Mus musculus Fap (Prolyl endopeptidase FAP) [P97321]

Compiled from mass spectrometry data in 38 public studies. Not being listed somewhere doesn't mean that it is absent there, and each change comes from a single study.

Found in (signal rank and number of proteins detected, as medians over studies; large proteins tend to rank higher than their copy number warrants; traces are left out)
• blood serum — rank 320 of 790 (2 studies, 260 to 390)
• blood plasma — rank 330 of 800 (10 studies, middle half 270 to 420)
• blood myeloid cells — rank 930 of 6000 (1 study)
• synovial fluid — rank 800 of 2000 (1 study)
• diaphragm — rank 2600 of 6100 (1 study)
• skeletal muscle — rank 3100 of 7500 (2 studies, 2200 to 4000)
• calvaria — rank 2500 of 4600 (1 study)
• liver endothelial cells — rank 2400 of 4100 (1 study)
• liver sinusoidal endothelial cells — rank 3400 of 6500 (1 study)
• sciatic nerve — rank 2900 of 4500 (5 studies, 1100 to 3300)
• bone marrow — rank 4000 of 7600 (2 studies, 3000 to 5000)
• subcutaneous white adipose tissue — rank 3900 of 7100 (2 studies, 2800 to 5000)
• subcutaneous adipose tissue — rank 4700 of 8700 (1 study)
• visceral adipose tissue — rank 4800 of 8700 (1 study)
• adipose tissue — rank 4200 of 6500 (1 study)
• gonadal adipose tissue — rank 4300 of 6400 (1 study)
• embryonic fibroblasts — rank 5100 of 8800 (1 study)
• gonadal white adipocytes — rank 4900 of 7600 (1 study)
• lung — rank 5900 of 9700 (1 study)
• brown adipose tissue — rank 5300 of 7900 (1 study)

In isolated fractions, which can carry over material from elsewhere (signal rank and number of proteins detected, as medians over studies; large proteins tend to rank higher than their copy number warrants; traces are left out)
• blood serum, glycoprotein enrichment — rank 130 of 600 (1 study)
• primary myoblasts, cytoplasm — rank 570 of 3800 (1 study)

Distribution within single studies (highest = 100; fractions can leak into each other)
• subcutaneous white adipose tissue 100, bone marrow 84, gonadal adipose tissue 49

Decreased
• blood plasma of haptoglobin-knockout mice; 5 days after Trypanosoma brucei brucei infection vs before infection, in haptoglobin-knockout mice: 3× (n=4)
• blood plasma of C57BL/6 (Black) mice; 12 days after Trypanosoma brucei brucei infection vs before infection, in control Black mice: 3.1× (n=3)
• blood plasma of haptoglobin-knockout mice; 12 days after Trypanosoma brucei brucei infection vs before infection, in haptoglobin-knockout mice: 4× (n=3)
• serum of mice; H. pylori gavage (4 weeks) vs water gavage: 4.2× (n=6)
• extracellular vesicles from J774 mouse macrophage cultures; Coxiella burnetii infection vs uninfected: 1.5×
• liver of mice fed a choline-deficient, L-amino acid-defined, high-fat diet; CGI-58 ASO vs control ASO, both on CDAHFD: 1.6× (n=6)
• back skin of adult mice; imiquimod with vehicle gel vs vehicle gel only: 1.9× (n=6)

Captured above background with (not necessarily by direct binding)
• anti-HA pull-downs from immortalized mouse embryonic fibroblasts; LysoTag lysosome IP vs mock IP, VPS35 D620N: quantified only in D620N lysosome IP (n=6)